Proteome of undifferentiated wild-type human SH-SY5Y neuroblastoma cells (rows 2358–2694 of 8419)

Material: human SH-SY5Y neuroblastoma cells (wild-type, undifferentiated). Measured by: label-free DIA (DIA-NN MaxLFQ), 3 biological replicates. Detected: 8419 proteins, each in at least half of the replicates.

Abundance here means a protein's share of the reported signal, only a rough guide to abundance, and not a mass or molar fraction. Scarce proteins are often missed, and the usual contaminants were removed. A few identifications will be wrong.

{"Rank": 2358, "Gene name": "TPMT", "Share (ppm)": 57}
{"Rank": 2359, "Gene name": "C8orf82", "Share (ppm)": 57}
{"Rank": 2360, "Gene name": "OGFR", "Share (ppm)": 57}
{"Rank": 2361, "Gene name": "SMARCA1", "Share (ppm)": 57}
{"Rank": 2362, "Gene name": "LAMTOR4", "Share (ppm)": 57}
{"Rank": 2363, "Gene name": "CHST14", "Share (ppm)": 57}
{"Rank": 2364, "Gene name": "ADI1", "Share (ppm)": 57}
{"Rank": 2365, "Gene name": "ENDOD1", "Share (ppm)": 57}
{"Rank": 2366, "Gene name": "WDR46", "Share (ppm)": 57}
{"Rank": 2367, "Gene name": "PUM1", "Share (ppm)": 57}
{"Rank": 2368, "Gene name": "PRKAR2B", "Share (ppm)": 57}
{"Rank": 2369, "Gene name": "MRPS22", "Share (ppm)": 57}
{"Rank": 2370, "Gene name": "ZNF609", "Share (ppm)": 57}
{"Rank": 2371, "Gene name": "EXOSC5", "Share (ppm)": 56}
{"Rank": 2372, "Gene name": "CNOT4", "Share (ppm)": 56}
{"Rank": 2373, "Gene name": "AGFG1", "Share (ppm)": 56}
{"Rank": 2374, "Gene name": "SIGMAR1", "Share (ppm)": 56}
{"Rank": 2375, "Gene name": "MPST", "Share (ppm)": 56}
{"Rank": 2376, "Gene name": "ERCC1", "Share (ppm)": 56}
{"Rank": 2377, "Gene name": "FASTKD2", "Share (ppm)": 56}
{"Rank": 2378, "Gene name": "DLGAP5", "Share (ppm)": 56}
{"Rank": 2379, "Gene name": "MRPL2", "Share (ppm)": 56}
{"Rank": 2380, "Gene name": "OGT", "Share (ppm)": 56}
{"Rank": 2381, "Gene name": "NR2F6", "Share (ppm)": 56}
{"Rank": 2382, "Gene name": "NUDT3", "Share (ppm)": 56}
{"Rank": 2383, "Gene name": "EMC8", "Share (ppm)": 56}
{"Rank": 2384, "Gene name": "SEH1L", "Share (ppm)": 56}
{"Rank": 2385, "Gene name": "IK", "Share (ppm)": 56}
{"Rank": 2386, "Gene name": "ITPA", "Share (ppm)": 56}
{"Rank": 2387, "Gene name": "SPARC", "Share (ppm)": 56}
{"Rank": 2388, "Gene name": "UBAP2", "Share (ppm)": 56}
{"Rank": 2389, "Gene name": "NELFA", "Share (ppm)": 56}
{"Rank": 2390, "Gene name": "CFDP1", "Share (ppm)": 56}
{"Rank": 2391, "Gene name": "PITHD1", "Share (ppm)": 56}
{"Rank": 2392, "Gene name": "HSDL1", "Share (ppm)": 56}
{"Rank": 2393, "Gene name": "SDF2", "Share (ppm)": 56}
{"Rank": 2394, "Gene name": "SMNDC1", "Share (ppm)": 56}
{"Rank": 2395, "Gene name": "GSTZ1", "Share (ppm)": 56}
{"Rank": 2396, "Gene name": "DPY19L1", "Share (ppm)": 56}
{"Rank": 2397, "Gene name": "OSBP", "Share (ppm)": 56}
{"Rank": 2398, "Gene name": "DNTTIP2", "Share (ppm)": 56}
{"Rank": 2399, "Gene name": "ENDOG", "Share (ppm)": 56}
{"Rank": 2400, "Gene name": "RALGPS2", "Share (ppm)": 56}
{"Rank": 2401, "Gene name": "RAB4A", "Share (ppm)": 56}
{"Rank": 2402, "Gene name": "TATDN1", "Share (ppm)": 56}
{"Rank": 2403, "Gene name": "PUM3", "Share (ppm)": 55}
{"Rank": 2404, "Gene name": "PIP4K2A", "Share (ppm)": 55}
{"Rank": 2405, "Gene name": "HMOX1", "Share (ppm)": 55}
{"Rank": 2406, "Gene name": "MEAF6", "Share (ppm)": 55}
{"Rank": 2407, "Gene name": "CRNKL1", "Share (ppm)": 55}
{"Rank": 2408, "Gene name": "WDR75", "Share (ppm)": 55}
{"Rank": 2409, "Gene name": "LIAT1", "Share (ppm)": 55}
{"Rank": 2410, "Gene name": "PDS5A", "Share (ppm)": 55}
{"Rank": 2411, "Gene name": "HBS1L", "Share (ppm)": 55}
{"Rank": 2412, "Gene name": "SH3BP4", "Share (ppm)": 55}
{"Rank": 2413, "Gene name": "RABL3", "Share (ppm)": 55}
{"Rank": 2414, "Gene name": "INTS3", "Share (ppm)": 55}
{"Rank": 2415, "Gene name": "NCBP2AS2", "Share (ppm)": 55}
{"Rank": 2416, "Gene name": "TRIO", "Share (ppm)": 55}
{"Rank": 2417, "Gene name": "POGLUT1", "Share (ppm)": 55}
{"Rank": 2418, "Gene name": "MAP1S", "Share (ppm)": 55}
{"Rank": 2419, "Gene name": "NTPCR", "Share (ppm)": 55}
{"Rank": 2420, "Gene name": "CPSF2", "Share (ppm)": 55}
{"Rank": 2421, "Gene name": "ACO1", "Share (ppm)": 55}
{"Rank": 2422, "Gene name": "RFC3", "Share (ppm)": 55}
{"Rank": 2423, "Gene name": "HSPA14", "Share (ppm)": 55}
{"Rank": 2424, "Gene name": "DOCK1", "Share (ppm)": 55}
{"Rank": 2425, "Gene name": "ALG1", "Share (ppm)": 55}
{"Rank": 2426, "Gene name": "NDC1", "Share (ppm)": 55}
{"Rank": 2427, "Gene name": "TAP1", "Share (ppm)": 55}
{"Rank": 2428, "Gene name": "ESYT2", "Share (ppm)": 55}
{"Rank": 2429, "Gene name": "VRK1", "Share (ppm)": 55}
{"Rank": 2430, "Gene name": "TASOR2", "Share (ppm)": 55}
{"Rank": 2431, "Gene name": "MRPL34", "Share (ppm)": 55}
{"Rank": 2432, "Gene name": "KDSR", "Share (ppm)": 55}
{"Rank": 2433, "Gene name": "COPS7B", "Share (ppm)": 55}
{"Rank": 2434, "Gene name": "MAP1A", "Share (ppm)": 55}
{"Rank": 2435, "Gene name": "UHRF1", "Share (ppm)": 55}
{"Rank": 2436, "Gene name": "GATAD2B", "Share (ppm)": 55}
{"Rank": 2437, "Gene name": "SH3RF1", "Share (ppm)": 54}
{"Rank": 2438, "Gene name": "PKN2", "Share (ppm)": 54}
{"Rank": 2439, "Gene name": "TIMM23", "Share (ppm)": 54}
{"Rank": 2440, "Gene name": "MGAT2", "Share (ppm)": 54}
{"Rank": 2441, "Gene name": "EIF2B2", "Share (ppm)": 54}
{"Rank": 2442, "Gene name": "RBM34", "Share (ppm)": 54}
{"Rank": 2443, "Gene name": "ZC3H4", "Share (ppm)": 54}
{"Rank": 2444, "Gene name": "DNAJC2", "Share (ppm)": 54}
{"Rank": 2445, "Gene name": "EEA1", "Share (ppm)": 54}
{"Rank": 2446, "Gene name": "METAP2", "Share (ppm)": 54}
{"Rank": 2447, "Gene name": "VPS16", "Share (ppm)": 54}
{"Rank": 2448, "Gene name": "SKIC8", "Share (ppm)": 54}
{"Rank": 2449, "Gene name": "NDUFB7", "Share (ppm)": 54}
{"Rank": 2450, "Gene name": "VPS11", "Share (ppm)": 54}
{"Rank": 2451, "Gene name": "LARS2", "Share (ppm)": 54}
{"Rank": 2452, "Gene name": "AP2S1", "Share (ppm)": 54}
{"Rank": 2453, "Gene name": "UCK2", "Share (ppm)": 54}
{"Rank": 2454, "Gene name": "ADAM10", "Share (ppm)": 54}
{"Rank": 2455, "Gene name": "SF3A2", "Share (ppm)": 54}
{"Rank": 2456, "Gene name": "ATRX", "Share (ppm)": 54}
{"Rank": 2457, "Gene name": "SGSH", "Share (ppm)": 54}
{"Rank": 2458, "Gene name": "BICD2", "Share (ppm)": 54}
{"Rank": 2459, "Gene name": "NUDCD2", "Share (ppm)": 54}
{"Rank": 2460, "Gene name": "DNAJC13", "Share (ppm)": 54}
{"Rank": 2461, "Gene name": "MRE11", "Share (ppm)": 54}
{"Rank": 2462, "Gene name": "FAM114A1", "Share (ppm)": 54}
{"Rank": 2463, "Gene name": "ITGA1", "Share (ppm)": 54}
{"Rank": 2464, "Gene name": "GEMIN4", "Share (ppm)": 54}
{"Rank": 2465, "Gene name": "UBE2Q1", "Share (ppm)": 54}
{"Rank": 2466, "Gene name": "PAAF1", "Share (ppm)": 54}
{"Rank": 2467, "Gene name": "UACA", "Share (ppm)": 53}
{"Rank": 2468, "Gene name": "IWS1", "Share (ppm)": 53}
{"Rank": 2469, "Gene name": "NDC80", "Share (ppm)": 53}
{"Rank": 2470, "Gene name": "HSPA4L", "Share (ppm)": 53}
{"Rank": 2471, "Gene name": "STAMBPL1", "Share (ppm)": 53}
{"Rank": 2472, "Gene name": "RRAS2", "Share (ppm)": 53}
{"Rank": 2473, "Gene name": "STX7", "Share (ppm)": 53}
{"Rank": 2474, "Gene name": "SORBS3", "Share (ppm)": 53}
{"Rank": 2475, "Gene name": "RIN1", "Share (ppm)": 53}
{"Rank": 2476, "Gene name": "SRGAP2", "Share (ppm)": 53}
{"Rank": 2477, "Gene name": "COG4", "Share (ppm)": 53}
{"Rank": 2478, "Gene name": "ADNP", "Share (ppm)": 53}
{"Rank": 2479, "Gene name": "CRELD2", "Share (ppm)": 53}
{"Rank": 2480, "Gene name": "PHYHIP", "Share (ppm)": 53}
{"Rank": 2481, "Gene name": "UBL4A", "Share (ppm)": 53}
{"Rank": 2482, "Gene name": "NUP54", "Share (ppm)": 53}
{"Rank": 2483, "Gene name": "LARP7", "Share (ppm)": 53}
{"Rank": 2484, "Gene name": "FHOD1", "Share (ppm)": 53}
{"Rank": 2485, "Gene name": "GNA13", "Share (ppm)": 53}
{"Rank": 2486, "Gene name": "HARS2", "Share (ppm)": 53}
{"Rank": 2487, "Gene name": "DERA", "Share (ppm)": 53}
{"Rank": 2488, "Gene name": "TNFRSF10B", "Share (ppm)": 53}
{"Rank": 2489, "Gene name": "PHACTR4", "Share (ppm)": 53}
{"Rank": 2490, "Gene name": "RUSF1", "Share (ppm)": 53}
{"Rank": 2491, "Gene name": "SMARCE1", "Share (ppm)": 53}
{"Rank": 2492, "Gene name": "GMDS", "Share (ppm)": 53}
{"Rank": 2493, "Gene name": "GABARAP", "Share (ppm)": 53}
{"Rank": 2494, "Gene name": "INPPL1", "Share (ppm)": 53}
{"Rank": 2495, "Gene name": "ZC3HAV1L", "Share (ppm)": 53}
{"Rank": 2496, "Gene name": "SNX9", "Share (ppm)": 53}
{"Rank": 2497, "Gene name": "FNBP1L", "Share (ppm)": 53}
{"Rank": 2498, "Gene name": "ANO6", "Share (ppm)": 53}
{"Rank": 2499, "Gene name": "TAX1BP1", "Share (ppm)": 53}
{"Rank": 2500, "Gene name": "TNC", "Share (ppm)": 53}
{"Rank": 2501, "Gene name": "LUC7L", "Share (ppm)": 53}
{"Rank": 2502, "Gene name": "NNMT", "Share (ppm)": 53}
{"Rank": 2503, "Gene name": "MRPS35", "Share (ppm)": 53}
{"Rank": 2504, "Gene name": "THADA", "Share (ppm)": 52}
{"Rank": 2505, "Gene name": "MAN2B1", "Share (ppm)": 52}
{"Rank": 2506, "Gene name": "SAR1B", "Share (ppm)": 52}
{"Rank": 2507, "Gene name": "RCL1", "Share (ppm)": 52}
{"Rank": 2508, "Gene name": "SYMPK", "Share (ppm)": 52}
{"Rank": 2509, "Gene name": "CRAT", "Share (ppm)": 52}
{"Rank": 2510, "Gene name": "PDP1", "Share (ppm)": 52}
{"Rank": 2511, "Gene name": "SPPL2A", "Share (ppm)": 52}
{"Rank": 2512, "Gene name": "DPCD", "Share (ppm)": 52}
{"Rank": 2513, "Gene name": "MRPL1", "Share (ppm)": 52}
{"Rank": 2514, "Gene name": "PSMF1", "Share (ppm)": 52}
{"Rank": 2515, "Gene name": "AGPAT1", "Share (ppm)": 52}
{"Rank": 2516, "Gene name": "JCAD", "Share (ppm)": 52}
{"Rank": 2517, "Gene name": "MARK2", "Share (ppm)": 52}
{"Rank": 2518, "Gene name": "MRPL55", "Share (ppm)": 52}
{"Rank": 2519, "Gene name": "CEP350", "Share (ppm)": 52}
{"Rank": 2520, "Gene name": "CDK7", "Share (ppm)": 52}
{"Rank": 2521, "Gene name": "CTR9", "Share (ppm)": 52}
{"Rank": 2522, "Gene name": "NCAPG", "Share (ppm)": 52}
{"Rank": 2523, "Gene name": "STAT3", "Share (ppm)": 52}
{"Rank": 2524, "Gene name": "DDX54", "Share (ppm)": 52}
{"Rank": 2525, "Gene name": "STX4", "Share (ppm)": 52}
{"Rank": 2526, "Gene name": "POLR1E", "Share (ppm)": 52}
{"Rank": 2527, "Gene name": "ITGB5", "Share (ppm)": 52}
{"Rank": 2528, "Gene name": "LCLAT1", "Share (ppm)": 52}
{"Rank": 2529, "Gene name": "IVNS1ABP", "Share (ppm)": 52}
{"Rank": 2530, "Gene name": "PARP4", "Share (ppm)": 52}
{"Rank": 2531, "Gene name": "MTMR6", "Share (ppm)": 52}
{"Rank": 2532, "Gene name": "KIAA1217", "Share (ppm)": 52}
{"Rank": 2533, "Gene name": "YTHDF3", "Share (ppm)": 52}
{"Rank": 2534, "Gene name": "ECD", "Share (ppm)": 52}
{"Rank": 2535, "Gene name": "PML", "Share (ppm)": 52}
{"Rank": 2536, "Gene name": "DCTN5", "Share (ppm)": 52}
{"Rank": 2537, "Gene name": "AFG3L2", "Share (ppm)": 52}
{"Rank": 2538, "Gene name": "WRNIP1", "Share (ppm)": 52}
{"Rank": 2539, "Gene name": "CHID1", "Share (ppm)": 52}
{"Rank": 2540, "Gene name": "HDHD2", "Share (ppm)": 52}
{"Rank": 2541, "Gene name": "FADS1", "Share (ppm)": 52}
{"Rank": 2542, "Gene name": "EIPR1", "Share (ppm)": 52}
{"Rank": 2543, "Gene name": "GAK", "Share (ppm)": 51}
{"Rank": 2544, "Gene name": "PVR", "Share (ppm)": 51}
{"Rank": 2545, "Gene name": "CCNB1", "Share (ppm)": 51}
{"Rank": 2546, "Gene name": "ZC3H18", "Share (ppm)": 51}
{"Rank": 2547, "Gene name": "LYRM7", "Share (ppm)": 51}
{"Rank": 2548, "Gene name": "NDUFS3", "Share (ppm)": 51}
{"Rank": 2549, "Gene name": "STAMBP", "Share (ppm)": 51}
{"Rank": 2550, "Gene name": "DDX28", "Share (ppm)": 51}
{"Rank": 2551, "Gene name": "DAPK3", "Share (ppm)": 51}
{"Rank": 2552, "Gene name": "RNF40", "Share (ppm)": 51}
{"Rank": 2553, "Gene name": "SUMO2", "Share (ppm)": 51}
{"Rank": 2554, "Gene name": "WIPI2", "Share (ppm)": 51}
{"Rank": 2555, "Gene name": "RBM28", "Share (ppm)": 51}
{"Rank": 2556, "Gene name": "IRGQ", "Share (ppm)": 51}
{"Rank": 2557, "Gene name": "NOL10", "Share (ppm)": 51}
{"Rank": 2558, "Gene name": "TRIOBP", "Share (ppm)": 51}
{"Rank": 2559, "Gene name": "HOMER1", "Share (ppm)": 51}
{"Rank": 2560, "Gene name": "OVCA2", "Share (ppm)": 51}
{"Rank": 2561, "Gene name": "TUBGCP2", "Share (ppm)": 51}
{"Rank": 2562, "Gene name": "WDR26", "Share (ppm)": 51}
{"Rank": 2563, "Gene name": "PSME4", "Share (ppm)": 51}
{"Rank": 2564, "Gene name": "GADD45GIP1", "Share (ppm)": 51}
{"Rank": 2565, "Gene name": "CUL5", "Share (ppm)": 51}
{"Rank": 2566, "Gene name": "GOLGB1", "Share (ppm)": 51}
{"Rank": 2567, "Gene name": "STXBP3", "Share (ppm)": 51}
{"Rank": 2568, "Gene name": "TOR1A", "Share (ppm)": 51}
{"Rank": 2569, "Gene name": "NFKB2", "Share (ppm)": 51}
{"Rank": 2570, "Gene name": "AGPAT5", "Share (ppm)": 51}
{"Rank": 2571, "Gene name": "LIG1", "Share (ppm)": 51}
{"Rank": 2572, "Gene name": "EPN1", "Share (ppm)": 51}
{"Rank": 2573, "Gene name": "ABHD14B", "Share (ppm)": 51}
{"Rank": 2574, "Gene name": "IGBP1", "Share (ppm)": 51}
{"Rank": 2575, "Gene name": "LRP1", "Share (ppm)": 51}
{"Rank": 2576, "Gene name": "ABCF3", "Share (ppm)": 51}
{"Rank": 2577, "Gene name": "KIF11", "Share (ppm)": 51}
{"Rank": 2578, "Gene name": "DPF2", "Share (ppm)": 51}
{"Rank": 2579, "Gene name": "STING1", "Share (ppm)": 51}
{"Rank": 2580, "Gene name": "TBC1D22A", "Share (ppm)": 50}
{"Rank": 2581, "Gene name": "IAH1", "Share (ppm)": 50}
{"Rank": 2582, "Gene name": "TFB1M", "Share (ppm)": 50}
{"Rank": 2583, "Gene name": "MICAL1", "Share (ppm)": 50}
{"Rank": 2584, "Gene name": "PQBP1", "Share (ppm)": 50}
{"Rank": 2585, "Gene name": "DPM3", "Share (ppm)": 50}
{"Rank": 2586, "Gene name": "RUFY1", "Share (ppm)": 50}
{"Rank": 2587, "Gene name": "BPHL", "Share (ppm)": 50}
{"Rank": 2588, "Gene name": "STX12", "Share (ppm)": 50}
{"Rank": 2589, "Gene name": "CCDC50", "Share (ppm)": 50}
{"Rank": 2590, "Gene name": "CAB39L", "Share (ppm)": 50}
{"Rank": 2591, "Gene name": "PRMT9", "Share (ppm)": 50}
{"Rank": 2592, "Gene name": "CCN2", "Share (ppm)": 50}
{"Rank": 2593, "Gene name": "CWF19L1", "Share (ppm)": 50}
{"Rank": 2594, "Gene name": "NOL7", "Share (ppm)": 50}
{"Rank": 2595, "Gene name": "PPP2R5C", "Share (ppm)": 50}
{"Rank": 2596, "Gene name": "RABIF", "Share (ppm)": 50}
{"Rank": 2597, "Gene name": "CPD", "Share (ppm)": 50}
{"Rank": 2598, "Gene name": "SERPINB1", "Share (ppm)": 50}
{"Rank": 2599, "Gene name": "ZFPL1", "Share (ppm)": 50}
{"Rank": 2600, "Gene name": "CHUK", "Share (ppm)": 50}
{"Rank": 2601, "Gene name": "KCTD12", "Share (ppm)": 50}
{"Rank": 2602, "Gene name": "SLC4A2", "Share (ppm)": 50}
{"Rank": 2603, "Gene name": "HABP4", "Share (ppm)": 50}
{"Rank": 2604, "Gene name": "RNF20", "Share (ppm)": 50}
{"Rank": 2605, "Gene name": "DYNLT1", "Share (ppm)": 50}
{"Rank": 2606, "Gene name": "YARS2", "Share (ppm)": 50}
{"Rank": 2607, "Gene name": "SKIC3", "Share (ppm)": 50}
{"Rank": 2608, "Gene name": "ALDH6A1", "Share (ppm)": 50}
{"Rank": 2609, "Gene name": "MDN1", "Share (ppm)": 50}
{"Rank": 2610, "Gene name": "SUN1", "Share (ppm)": 50}
{"Rank": 2611, "Gene name": "LACTB2", "Share (ppm)": 50}
{"Rank": 2612, "Gene name": "RPA3", "Share (ppm)": 50}
{"Rank": 2613, "Gene name": "PRMT3", "Share (ppm)": 50}
{"Rank": 2614, "Gene name": "PDXDC1", "Share (ppm)": 50}
{"Rank": 2615, "Gene name": "SMARCB1", "Share (ppm)": 50}
{"Rank": 2616, "Gene name": "NARS2", "Share (ppm)": 50}
{"Rank": 2617, "Gene name": "RNF214", "Share (ppm)": 50}
{"Rank": 2618, "Gene name": "NIT1", "Share (ppm)": 50}
{"Rank": 2619, "Gene name": "GTF3C3", "Share (ppm)": 50}
{"Rank": 2620, "Gene name": "COX15", "Share (ppm)": 50}
{"Rank": 2621, "Gene name": "ACP2", "Share (ppm)": 50}
{"Rank": 2622, "Gene name": "PRC1", "Share (ppm)": 50}
{"Rank": 2623, "Gene name": "PCID2", "Share (ppm)": 50}
{"Rank": 2624, "Gene name": "MRPL53", "Share (ppm)": 50}
{"Rank": 2625, "Gene name": "BCKDHA", "Share (ppm)": 50}
{"Rank": 2626, "Gene name": "HS1BP3", "Share (ppm)": 49}
{"Rank": 2627, "Gene name": "NDUFA9", "Share (ppm)": 49}
{"Rank": 2628, "Gene name": "FCF1", "Share (ppm)": 49}
{"Rank": 2629, "Gene name": "HERC4", "Share (ppm)": 49}
{"Rank": 2630, "Gene name": "ABHD12", "Share (ppm)": 49}
{"Rank": 2631, "Gene name": "ENOPH1", "Share (ppm)": 49}
{"Rank": 2632, "Gene name": "ICMT", "Share (ppm)": 49}
{"Rank": 2633, "Gene name": "BRIX1", "Share (ppm)": 49}
{"Rank": 2634, "Gene name": "DHX57", "Share (ppm)": 49}
{"Rank": 2635, "Gene name": "MIA3", "Share (ppm)": 49}
{"Rank": 2636, "Gene name": "MAPK14", "Share (ppm)": 49}
{"Rank": 2637, "Gene name": "GTF3C2", "Share (ppm)": 49}
{"Rank": 2638, "Gene name": "NDUFV1", "Share (ppm)": 49}
{"Rank": 2639, "Gene name": "LAS1L", "Share (ppm)": 49}
{"Rank": 2640, "Gene name": "SEC24A", "Share (ppm)": 49}
{"Rank": 2641, "Gene name": "PNPLA6", "Share (ppm)": 49}
{"Rank": 2642, "Gene name": "TBC1D2B", "Share (ppm)": 49}
{"Rank": 2643, "Gene name": "CPT2", "Share (ppm)": 49}
{"Rank": 2644, "Gene name": "VPS33A", "Share (ppm)": 49}
{"Rank": 2645, "Gene name": "TRADD", "Share (ppm)": 49}
{"Rank": 2646, "Gene name": "NHERF1", "Share (ppm)": 49}
{"Rank": 2647, "Gene name": "ZNF598", "Share (ppm)": 49}
{"Rank": 2648, "Gene name": "CD274", "Share (ppm)": 49}
{"Rank": 2649, "Gene name": "ARHGAP5", "Share (ppm)": 49}
{"Rank": 2650, "Gene name": "TMEM11", "Share (ppm)": 49}
{"Rank": 2651, "Gene name": "MAP2K1", "Share (ppm)": 49}
{"Rank": 2652, "Gene name": "SIN3A", "Share (ppm)": 49}
{"Rank": 2653, "Gene name": "HECTD1", "Share (ppm)": 49}
{"Rank": 2654, "Gene name": "PARG", "Share (ppm)": 49}
{"Rank": 2655, "Gene name": "SUGP2", "Share (ppm)": 49}
{"Rank": 2656, "Gene name": "UBE4B", "Share (ppm)": 49}
{"Rank": 2657, "Gene name": "GLUL", "Share (ppm)": 49}
{"Rank": 2658, "Gene name": "MRPS24", "Share (ppm)": 49}
{"Rank": 2659, "Gene name": "PURA", "Share (ppm)": 49}
{"Rank": 2660, "Gene name": "STARD3NL", "Share (ppm)": 49}
{"Rank": 2661, "Gene name": "NDUFAF2", "Share (ppm)": 48}
{"Rank": 2662, "Gene name": "NOP16", "Share (ppm)": 48}
{"Rank": 2663, "Gene name": "HEBP1", "Share (ppm)": 48}
{"Rank": 2664, "Gene name": "EIF4G3", "Share (ppm)": 48}
{"Rank": 2665, "Gene name": "NXF1", "Share (ppm)": 48}
{"Rank": 2666, "Gene name": "THUMPD3", "Share (ppm)": 48}
{"Rank": 2667, "Gene name": "CPPED1", "Share (ppm)": 48}
{"Rank": 2668, "Gene name": "GALM", "Share (ppm)": 48}
{"Rank": 2669, "Gene name": "VIPAS39", "Share (ppm)": 48}
{"Rank": 2670, "Gene name": "TTC4", "Share (ppm)": 48}
{"Rank": 2671, "Gene name": "JADE1", "Share (ppm)": 48}
{"Rank": 2672, "Gene name": "SPOUT1", "Share (ppm)": 48}
{"Rank": 2673, "Gene name": "ELOA", "Share (ppm)": 48}
{"Rank": 2674, "Gene name": "MRPS33", "Share (ppm)": 48}
{"Rank": 2675, "Gene name": "SEPTIN5", "Share (ppm)": 48}
{"Rank": 2676, "Gene name": "FAM162A", "Share (ppm)": 48}
{"Rank": 2677, "Gene name": "ALDH3A2", "Share (ppm)": 48}
{"Rank": 2678, "Gene name": "RHOB", "Share (ppm)": 48}
{"Rank": 2679, "Gene name": "SH3GLB2", "Share (ppm)": 48}
{"Rank": 2680, "Gene name": "ANP32E", "Share (ppm)": 48}
{"Rank": 2681, "Gene name": "EVI5L", "Share (ppm)": 48}
{"Rank": 2682, "Gene name": "SLC30A1", "Share (ppm)": 48}
{"Rank": 2683, "Gene name": "STIM1", "Share (ppm)": 48}
{"Rank": 2684, "Gene name": "LRRFIP2", "Share (ppm)": 48}
{"Rank": 2685, "Gene name": "RBBP5", "Share (ppm)": 48}
{"Rank": 2686, "Gene name": "DHPS", "Share (ppm)": 48}
{"Rank": 2687, "Gene name": "HIP1R", "Share (ppm)": 48}
{"Rank": 2688, "Gene name": "SDF2L1", "Share (ppm)": 48}
{"Rank": 2689, "Gene name": "POLR1A", "Share (ppm)": 48}
{"Rank": 2690, "Gene name": "CHAMP1", "Share (ppm)": 48}
{"Rank": 2691, "Gene name": "GCFC2", "Share (ppm)": 48}
{"Rank": 2692, "Gene name": "ALDH1B1", "Share (ppm)": 48}
{"Rank": 2693, "Gene name": "MRPS9", "Share (ppm)": 48}
{"Rank": 2694, "Gene name": "MFSD1", "Share (ppm)": 48}